# Polar metabolites of small intestine from sedentary adult female F344 rats (HILIC positive mode)

Small intestine was collected from six-month-old female Fischer 344 rats that served as sedentary controls in an eight-week treadmill endurance training study. Control rats were placed on a stationary treadmill for 15 minutes a day, five days a week, so that their handling matched the exercised animals. Powdered tissue was extracted in an aqueous acetonitrile and methanol mixture, and polar metabolites and lipids were profiled by hydrophilic interaction chromatography with positive-mode mass spectrometry.

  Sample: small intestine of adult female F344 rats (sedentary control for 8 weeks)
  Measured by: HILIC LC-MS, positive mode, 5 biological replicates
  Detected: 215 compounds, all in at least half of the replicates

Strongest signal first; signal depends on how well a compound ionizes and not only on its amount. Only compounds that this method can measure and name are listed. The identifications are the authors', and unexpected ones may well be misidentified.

Phosphocholine; Leucine; Phenylalanine; Isoleucine; Valine; PC 36:2; Tyrosine; Tryptophan; CAR 2:0; Glycerophosphocholine; Carnitine.
Betaine; SM 34:1;O2; ADMA; beta-Alanine; Creatine; Choline; Nicotinamide; PE 38:4; Taurine; LPC 16:0; PE 36:2.
Glutathione; Inosine; GABA; PE P-38:5; Proline; CAR 4:0; SDMA; Histamine; PE 36:4; PC 30:0; PE 34:2.
LPE 18:0; LPC 18:0; SM 34:2;O2; Pantothenic acid; PE P-36:5; SM with a 18:0 acyl chain; PC 34:3; Phytosphingosine; Glycocholic acid; PC O-36:5; PE 40:6.
Gamma-butyrobetaine; Arginine; PE P-38:6; PE P-40:7; Proline betaine; SM with a 18:1 acyl chain; CAR 16:0; PE 34:0; Lysine; PE 38:6; Guanosine.
Cytidine; CAR 3:0; Sphingosine; LPE 16:0; PC O-38:6; PE P-38:7; Cer 18:1;O2/16:0; PC 32:2; Xanthine; Glutamine; CAR 4:0;OH.
Glutamic acid; Alanine; N-Acetylphenylalanine; LPC 20:4; CAR 5:0; CAR 18:0; LPC 18:2; N1-Acetylspermidine; Methionine; Serotonin; LPC P-18:1.
LPE 18:1; SM 38:1;O2; LPC 18:1; CAR 18:1; CAR 18:2; Histidine; Homoarginine; Cer 18:1;O2/24:1; PC P-38:7; Creatinine; Citrulline.
Biliverdin; 5'-Methylthioadenosine; CAR 14:0; Trigonelline; Thiamine; 1-Methylnicotinamide; N2,N2-Dimethylguanosine; CAR 20:0; Asparagine; Aspartic acid; Glycodeoxycholic acid or Glycochenodeoxycholic acid.
3-Guanidinopropionic acid; PC 34:4; LPC 22:6; LPE 20:4; CAR 20:4; Deoxycytidine; N6,N6,N6-Trimethyllysine; Hypotaurine; 1-Methylhistamine; LPC 16:1; PE P-36:3.
4-Guanidinobutanoic acid; PE P-34:2; LPC 14:0; S-Adenosylmethionine; CAR 14:1; Sphinganine; LPE 20:0; LPC 18:3; Imidazolepropionic acid; N-Acetylgalactosamine; Hydroxyproline.
LPE 18:2; LPC 20:1; Putrescine; SM with a 14:0 acyl chain; CAR 12:0; CAR 6:0; Linoleoyl ethanolamide; 3-Methylhistidine; LPE 18:3; Glycine; Threonine.
CAR 8:0; Ornithine; LPC 22:4; NMMA; LPE 22:6; PC O-34:3; PS P-36:2; Serine; LPC 22:5; LPC P-16:1; LPC 24:0.
PE P-34:3; 1-Methylguanosine; CAR 16:0;OH; CAR 18:1;OH; CAR 14:2; S-Methylcysteine S-oxide; 5-Methylcytosine; 5-Methylcytidine; Urocanic acid; CAR 10:0; Uric acid.
N6-Acetyllysine; Dimethylglycine; DG 34:1; N-Acetylleucine; 1-Methyladenosine; Pipecolic acid; CAR 26:0; Xanthosine; N-Acetylornithine; 7-Methylguanine; N-Acetylputrescine.
N6-Methyllysine; Cystine; N4-Acetylcytidine; Ectoine; S-Adenosylhomocysteine; C-Glycosyltryptophan; Allantoin; N6,N6-Dimethyllysine; CAR 7:0; CAR 12:1; Guanidoacetic acid.
N-Acetylmethionine; Arachidoyl ethanolamide; N1-Methyl-2-pyridone-5-carboxamide; CAR DC 3:0;Me; N-Acetylaspartic acid; CAR 5:1; N-alpha-Acetylarginine; Anserine; CAR 5:0;DC; Hippuric acid; Pro-Gly.
Deoxyadenosine; N-Methylproline; Methylimidazoleacetic acid; Kynurenic acid; Imidazoleacetic acid; N-Lauroylglycine; N-Acetylhistamine; 4-Acetamidobutanoic acid; Biopterin; N-Carbamoyl-beta-alanine; Cysteine.
N-Acetylalanine; Agmatine; Acetylcholine; Phenylacetylglycine; Acisoga; N-Acetyltryptophan; Cadaverine; Pantothenol; Methionine sulfoxide; Methylguanidine; 5-Hydroxytryptophol.
Oleoyl glycine; CAR 3:0;DC; Pyridoxamine; Glutamyl-lysine; Pseudouridine; 1-Methylguanine.

Phosphocholine gives the strongest signal, followed by the branched-chain and aromatic amino acids leucine, phenylalanine, isoleucine and valine. Glycine-conjugated bile acids such as glycocholic acid appear, as expected in gut tissue exposed to bile, along with likely microbial products such as ectoine and imidazolepropionic acid. Signal intensity depends on how well each compound ionizes, so the order is not a direct measure of relative amounts.